Title: A0A287RVV2, Pyruvate dehydrogenase E1 component subunit beta, Hordeum vulgare

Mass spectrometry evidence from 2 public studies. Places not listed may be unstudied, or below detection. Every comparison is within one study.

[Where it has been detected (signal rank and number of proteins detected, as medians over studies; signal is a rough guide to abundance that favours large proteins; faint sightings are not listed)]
* root | rank 190 of 1900 (1 study)
* shoot | rank 330 of 1800 (1 study)
* root tip | rank 780 of 3900 (1 study)

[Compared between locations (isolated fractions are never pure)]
* shoot vs root, untreated [Hordeum vulgare]: 1.5x lower (n=3)